## Rattus norvegicus Agmo, Alkylglycerol monooxygenase

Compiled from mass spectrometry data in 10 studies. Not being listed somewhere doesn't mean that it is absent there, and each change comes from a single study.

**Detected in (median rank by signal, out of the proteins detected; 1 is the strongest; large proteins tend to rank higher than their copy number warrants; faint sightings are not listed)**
- liver  no. 1500 of 3700 (7 studies, 550 to 1800)
- primary hepatocytes  no. 1500 of 2200 (1 study)

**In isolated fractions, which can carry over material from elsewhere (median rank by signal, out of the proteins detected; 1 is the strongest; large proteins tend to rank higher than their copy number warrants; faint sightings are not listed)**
- liver, microsomes  no. 470 of 5400 (1 study)

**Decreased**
- colonic epithelial cells isolated from male Wistar Munich rats | bile acid diet (1% w/w, 10 days) vs control diet | 1.6× (n=5)
- liver of rats | ZSF1 obese HFpEF vs WKY control | 1.5× (n=5)